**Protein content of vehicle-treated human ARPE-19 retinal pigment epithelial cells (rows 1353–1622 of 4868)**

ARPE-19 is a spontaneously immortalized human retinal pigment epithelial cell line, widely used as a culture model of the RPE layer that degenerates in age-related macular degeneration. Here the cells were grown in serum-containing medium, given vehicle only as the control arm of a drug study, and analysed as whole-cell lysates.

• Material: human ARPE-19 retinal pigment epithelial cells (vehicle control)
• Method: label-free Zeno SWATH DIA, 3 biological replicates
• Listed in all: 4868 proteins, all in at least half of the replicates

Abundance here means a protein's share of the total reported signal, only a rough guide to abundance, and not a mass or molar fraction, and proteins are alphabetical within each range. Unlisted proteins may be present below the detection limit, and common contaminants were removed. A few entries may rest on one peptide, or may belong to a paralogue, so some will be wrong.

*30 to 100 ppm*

| gene | description |
| --- | --- |
| ABCD3 | ATP-binding cassette sub-family D member 3 |
| ABCF2 | ATP-binding cassette sub-family F member 2 |
| ABI2 | Abl interactor 2 |
| ACADM | Medium-chain specific acyl-CoA dehydrogenase, mitochondrial |
| ACOT9 | Acyl-coenzyme A thioesterase 9, mitochondrial |
| ACTL6A | Actin-like protein 6A |
| ACTN2 | Alpha-actinin-2 |
| ACY1 | Aminoacylase-1 |
| ADAM9 | Disintegrin and metalloproteinase domain-containing protein 9 |
| ADAR | Double-stranded RNA-specific adenosine deaminase |
| AHCYL2 | Adenosylhomocysteinase 3 |
| ALDH2 | Aldehyde dehydrogenase, mitochondrial |
| AMPD2 | AMP deaminase 2 |
| AP3B1 | AP-3 complex subunit beta-1 |
| ARFGAP1 | ADP-ribosylation factor GTPase-activating protein 1 |
| ARHGAP17 | Rho GTPase-activating protein 17 |
| ARPC5L | Actin-related protein 2/3 complex subunit 5-like protein |
| ARPP19 | cAMP-regulated phosphoprotein 19 |
| ATAD3A | ATPase family AAA domain-containing protein 3A |
| ATL3 | Atlastin-3 |
| ATP2A3 | Sarcoplasmic/endoplasmic reticulum calcium ATPase 3 |
| ATP5F1EP2 | ATP synthase subunit epsilon-like protein, mitochondrial |
| ATP6V1D | V-type proton ATPase subunit D |
| ATXN10 | Ataxin-10 |
| ATXN2L | Ataxin-2-like protein |
| BAG6 | Large proline-rich protein BAG6 |
| BAIAP2 | BAR/IMD domain-containing adapter protein 2 |
| BCAT2 | Branched-chain-amino-acid aminotransferase, mitochondrial |
| BOLA2 | BolA-like protein 2 |
| BZW2 | eIF5-mimic protein 1 |
| C11orf68 | UPF0696 protein C11orf68 |
| CAMK2D | Calcium/calmodulin-dependent protein kinase type II subunit delta |
| CAP2 | Adenylyl cyclase-associated protein 2 |
| CASP3 | Caspase-3 |
| CAT | Catalase |
| CBX1 | Chromobox protein homolog 1 |
| CCAR1 | Cell division cycle and apoptosis regulator protein 1 |
| CCAR2 | Cell cycle and apoptosis regulator protein 2 |
| CCDC50 | Coiled-coil domain-containing protein 50 |
| CD58 | Lymphocyte function-associated antigen 3 |
| CDIPT | CDP-diacylglycerol--inositol 3-phosphatidyltransferase |
| CELF1 | CUGBP Elav-like family member 1 |
| CEPT1 | Choline/ethanolaminephosphotransferase 1 |
| CHD4 | Chromodomain-helicase-DNA-binding protein 4 |
| CHMP1A | Charged multivesicular body protein 1a |
| CHMP1B | Charged multivesicular body protein 1b |
| CHMP4B | Charged multivesicular body protein 4b |
| CNP | 2',3'-cyclic-nucleotide 3'-phosphodiesterase |
| COL4A2 | Collagen alpha-2(IV) chain |
| COLGALT1 | Procollagen galactosyltransferase 1 |
| COPS2 | COP9 signalosome complex subunit 2 |
| COPS6 | COP9 signalosome complex subunit 6 |
| COPS8 | COP9 signalosome complex subunit 8 |
| CPSF6 | Cleavage and polyadenylation specificity factor subunit 6 |
| CSNK1A1 | Casein kinase I isoform alpha |
| CUL3 | Cullin-3 |
| CYB5B | Cytochrome b5 type B |
| CYP51A1 | Lanosterol 14-alpha demethylase |
| DAPK3 | Death-associated protein kinase 3 |
| DCTN4 | Dynactin subunit 4 |
| DHCR24 | Delta(24)-sterol reductase |
| DKC1 | H/ACA ribonucleoprotein complex subunit DKC1 |
| DNAJC7 | DnaJ homolog subfamily C member 7 |
| DSG2 | Desmoglein-2 |
| DYNC1LI1 | Cytoplasmic dynein 1 light intermediate chain 1 |
| ECH1 | Delta(3,5)-Delta(2,4)-dienoyl-CoA isomerase, mitochondrial |
| ECHDC1 | Ethylmalonyl-CoA decarboxylase |
| ECI1 | Enoyl-CoA delta isomerase 1, mitochondrial |
| ECPAS | Proteasome adapter and scaffold protein ECM29 |
| EIF2B1 | Translation initiation factor eIF2B subunit alpha |
| EIF5B | Eukaryotic translation initiation factor 5B |
| EMD | Emerin |
| ERMP1 | Endoplasmic reticulum metallopeptidase 1 |
| ESYT2 | Extended synaptotagmin-2 |
| FAH | Fumarylacetoacetase |
| FKBP9P1 | Putative FK506-binding protein 9-like protein |
| FLOT1 | Flotillin-1 |
| FNBP1L | Formin-binding protein 1-like |
| FUCA1 | Tissue alpha-L-fucosidase |
| FXR1 | RNA-binding protein FXR1 |
| GALE | UDP-glucose 4-epimerase |
| GALK1 | Galactokinase |
| GAR1 | H/ACA ribonucleoprotein complex subunit 1 |
| GATD3 | Glutamine amidotransferase-like class 1 domain-containing protein 3, mitochondrial |
| GIPC1 | PDZ domain-containing protein GIPC1 |
| GMDS | GDP-mannose 4,6 dehydratase |
| GMPPB | Mannose-1-phosphate guanylyltransferase catalytic subunit beta |
| GOLGB1 | Golgin subfamily B member 1 |
| GOPC | Golgi-associated PDZ and coiled-coil motif-containing protein |
| GPS1 | COP9 signalosome complex subunit 1 |
| GPX4 | Phospholipid hydroperoxide glutathione peroxidase GPX4 |
| GSTT1 | Glutathione S-transferase theta-1 |
| GUSB | Beta-glucuronidase |
| GYS1 | Glycogen [starch] synthase, muscle |
| H1-10 | Histone H1.10 |
| HAGH | Hydroxyacylglutathione hydrolase, mitochondrial |
| HEBP1 | Heme-binding protein 1 |
| HERC2 | E3 ubiquitin-protein ligase HERC2 |
| HIBCH | 3-hydroxyisobutyryl-CoA hydrolase, mitochondrial |
| HLA-A | HLA class I histocompatibility antigen, A alpha chain |
| HLA-C | HLA class I histocompatibility antigen, C alpha chain |
| HMGA1 | High mobility group protein HMG-I/HMG-Y |
| HNRNPH2 | Heterogeneous nuclear ribonucleoprotein H2 |
| HSPB8 | Heat shock protein beta-8 |
| IAH1 | Isoamyl acetate-hydrolyzing esterase 1 homolog |
| IGBP1 | Immunoglobulin-binding protein 1 |
| IGF1R | Insulin-like growth factor 1 receptor |
| IST1 | IST1 homolog |
| ITGA5 | Integrin alpha-5 |
| ITGB5 | Integrin beta-5 |
| KLC1 | Kinesin light chain 1 |
| KNTC1 | Kinetochore-associated protein 1 |
| KPNA4 | Importin subunit alpha-3 |
| LAMB1 | Laminin subunit beta-1 |
| LEMD2 | LEM domain-containing protein 2 |
| LPCAT2 | Lysophosphatidylcholine acyltransferase 2 |
| LSM4 | U6 snRNA-associated Sm-like protein LSm4 |
| LSM8 | U6 snRNA-associated Sm-like protein LSm8 |
| LUZP1 | Leucine zipper protein 1 |
| LYN | Tyrosine-protein kinase Lyn |
| MAGOHB | Protein mago nashi homolog 2 |
| MAN2A1 | Alpha-mannosidase 2 |
| MAP2K7 | Dual specificity mitogen-activated protein kinase kinase 7 |
| MAT2B | Methionine adenosyltransferase 2 subunit beta |
| MBNL2 | Muscleblind-like protein 2 |
| MBOAT7 | Membrane-bound acylglycerophosphatidylinositol O-acyltransferase MBOAT7 |
| MCM4 | DNA replication licensing factor MCM4 |
| MCM7 | DNA replication licensing factor MCM7 |
| MEAK7 | MTOR-associated protein MEAK7 |
| MESD | LRP chaperone MESD |
| MGST3 | Glutathione S-transferase 3, mitochondrial |
| MICOS10 | MICOS complex subunit MIC10 |
| MOB1A | MOB kinase activator 1A |
| MOV10 | Helicase MOV-10 |
| MPST | 3-mercaptopyruvate sulfurtransferase |
| MVD | Diphosphomevalonate decarboxylase |
| NAE1 | NEDD8-activating enzyme E1 regulatory subunit |
| NARS2 | Asparaginyl-tRNA synthetase |
| NCKAP1 | Nck-associated protein 1 |
| NCLN | BOS complex subunit NCLN |
| NDUFA10 | NADH dehydrogenase [ubiquinone] 1 alpha subcomplex subunit 10, mitochondrial |
| NDUFA8 | NADH dehydrogenase [ubiquinone] 1 alpha subcomplex subunit 8 |
| NDUFB11 | NADH dehydrogenase [ubiquinone] 1 beta subcomplex subunit 11, mitochondrial |
| NDUFB4 | NADH dehydrogenase [ubiquinone] 1 beta subcomplex subunit 4 |
| NDUFS1 | NADH-ubiquinone oxidoreductase 75 kDa subunit, mitochondrial |
| NEDD4 | E3 ubiquitin-protein ligase NEDD4 |
| NHLRC2 | NHL repeat-containing protein 2 |
| NHP2 | H/ACA ribonucleoprotein complex subunit 2 |
| NIT1 | Deaminated glutathione amidase |
| NOMO2 | BOS complex subunit NOMO2 |
| NPTN | Neuroplastin |
| NUP205 | Nuclear pore complex protein Nup205 |
| NUP85 | Nuclear pore complex protein Nup85 |
| OAT | Ornithine aminotransferase, mitochondrial |
| P3H1 | Prolyl 3-hydroxylase 1 |
| PAIP1 | Polyadenylate-binding protein-interacting protein 1 |
| PCNP | PEST proteolytic signal-containing nuclear protein |
| PDCD10 | Programmed cell death protein 10 |
| PDHA1 | Pyruvate dehydrogenase E1 component subunit alpha, somatic form, mitochondrial |
| PDIA5 | Protein disulfide-isomerase A5 |
| PFDN1 | Prefoldin subunit 1 |
| PITRM1 | Presequence protease, mitochondrial |
| PLPBP | Pyridoxal phosphate homeostasis protein |
| PLXNB2 | Plexin-B2 |
| PMM2 | Phosphomannomutase 2 |
| PMVK | Phosphomevalonate kinase |
| POFUT1 | GDP-fucose protein O-fucosyltransferase 1 |
| POP5 | Ribonuclease P/MRP protein subunit POP5 |
| PPIC | Peptidyl-prolyl cis-trans isomerase C |
| PPIH | Peptidyl-prolyl cis-trans isomerase H |
| PPL | Periplakin |
| PPP2R5D | Serine/threonine-protein phosphatase 2A 56 kDa regulatory subunit delta isoform |
| PRKACB | cAMP-dependent protein kinase catalytic subunit beta |
| PRPSAP1 | Phosphoribosyl pyrophosphate synthase-associated protein 1 |
| PRRC1 | Protein PRRC1 |
| PRXL2A | Peroxiredoxin-like 2A |
| PSIP1 | PC4 and SFRS1-interacting protein |
| PSMD9 | 26S proteasome non-ATPase regulatory subunit 9 |
| PSMF1 | Proteasome inhibitor PI31 subunit |
| PSPC1 | Paraspeckle component 1 |
| PTGES | Prostaglandin E synthase |
| PTK7 | Inactive tyrosine-protein kinase 7 |
| PURB | Transcriptional regulator protein Pur-beta |
| RAB34 | Ras-related protein Rab-34 |
| RAB5A | Ras-related protein Rab-5A |
| RABIF | Guanine nucleotide exchange factor MSS4 |
| RBM39 | RNA-binding protein 39 |
| RBM4 | RNA-binding protein 4 |
| RBM8A | RNA-binding protein 8A |
| RDH10 | Retinol dehydrogenase 10 |
| RER1 | Protein RER1 |
| RMND1 | Required for meiotic nuclear division protein 1 homolog |
| RP2 | Protein XRP2 |
| RPA1 | Replication protein A 70 kDa DNA-binding subunit |
| RPS6KB2 | Ribosomal protein S6 kinase beta-2 |
| SACM1L | Phosphatidylinositol-3-phosphatase SAC1 |
| SAMM50 | Sorting and assembly machinery component 50 homolog |
| SCRN1 | Secernin-1 |
| SCYL1 | N-terminal kinase-like protein |
| SDHA | Succinate dehydrogenase [ubiquinone] flavoprotein subunit, mitochondrial |
| SEC24C | Protein transport protein Sec24C |
| SEC61A2 | Protein transport protein Sec61 subunit alpha isoform 2 |
| SEPTIN8 | Septin-8 |
| SERPINB9 | Serpin B9 |
| SF3A1 | Splicing factor 3A subunit 1 |
| SFXN1 | Sideroflexin-1 |
| SGTA | Small glutamine-rich tetratricopeptide repeat-containing protein alpha |
| SH3GLB2 | Endophilin-B2 |
| SHMT1 | Serine hydroxymethyltransferase, cytosolic |
| SLC25A11 | Mitochondrial 2-oxoglutarate/malate carrier protein |
| SLC25A12 | Electrogenic aspartate/glutamate antiporter SLC25A12, mitochondrial |
| SLC7A1 | High affinity cationic amino acid transporter 1 |
| SLC7A5 | Large neutral amino acids transporter small subunit 1 |
| SMARCC2 | SWI/SNF complex subunit SMARCC2 |
| SNRPF | Small nuclear ribonucleoprotein F |
| SNX6 | Sorting nexin-6 |
| SOD2 | Superoxide dismutase [Mn], mitochondrial |
| SON | Protein SON |
| SPAG9 | C-Jun-amino-terminal kinase-interacting protein 4 |
| SPTLC1 | Serine palmitoyltransferase 1 |
| SRC | Proto-oncogene tyrosine-protein kinase Src |
| SRPRA | Signal recognition particle receptor subunit alpha |
| SRSF10 | Serine/arginine-rich splicing factor 10 |
| SSR3 | Translocon-associated protein subunit gamma |
| STAMBP | STAM-binding protein |
| STAT1 | Signal transducer and activator of transcription 1-alpha/beta |
| STX7 | Syntaxin-7 |
| STXBP3 | Syntaxin-binding protein 3 |
| SUCLA2 | Succinate--CoA ligase [ADP-forming] subunit beta, mitochondrial |
| SUN2 | SUN domain-containing protein 2 |
| TCERG1 | Transcription elongation regulator 1 |
| TCOF1 | Treacle protein |
| TECR | Very-long-chain enoyl-CoA reductase |
| TIGAR | Fructose-2,6-bisphosphatase TIGAR |
| TM9SF4 | Transmembrane 9 superfamily member 4 |
| TMCO1 | Calcium load-activated calcium channel |
| TMEM33 | Transmembrane protein 33 |
| TNFAIP8 | Tumor necrosis factor alpha-induced protein 8 |
| TNKS1BP1 | 182 kDa tankyrase-1-binding protein |
| TNS3 | Tensin-3 |
| TOMM20 | Mitochondrial import receptor subunit TOM20 homolog |
| TOMM70 | Mitochondrial import receptor subunit TOM70 |
| TOP1 | DNA topoisomerase 1 |
| TOR1AIP1 | Torsin-1A-interacting protein 1 |
| TPD52 | Tumor protein D52 |
| TPMT | Thiopurine S-methyltransferase |
| TPR | Nucleoprotein TPR |
| TRIP6 | Thyroid receptor-interacting protein 6 |
| TSG101 | Tumor susceptibility gene 101 protein |
| TSN | Translin |
| TTC1 | Tetratricopeptide repeat protein 1 |
| TUBB2A | Tubulin beta-2A chain |
| UBA2 | SUMO-activating enzyme subunit 2 |
| UBA6 | Ubiquitin-like modifier-activating enzyme 6 |
| UBAP2L | Ubiquitin-associated protein 2-like |
| UBLCP1 | Ubiquitin-like domain-containing CTD phosphatase 1 |
| UBXN1 | UBX domain-containing protein 1 |
| UQCRFS1 | Cytochrome b-c1 complex subunit Rieske, mitochondrial |
| USP7 | Ubiquitin carboxyl-terminal hydrolase 7 |
| USP9X | Ubiquitin carboxyl-terminal hydrolase 9X |
| VAMP3 | Vesicle-associated membrane protein 3 |
| VBP1 | Prefoldin subunit 3 |
| VPS4B | Vacuolar protein sorting-associated protein 4B |
| WASF2 | Actin-binding protein WASF2 |
| WDR36 | WD repeat-containing protein 36 |
| XPO4 | Exportin-4 |
| XRN2 | 5'-3' exoribonuclease 2 |
| YES1 | Tyrosine-protein kinase Yes |
| ZMPSTE24 | CAAX prenyl protease 1 homolog |
| ZRANB2 | Zinc finger Ran-binding domain-containing protein 2 |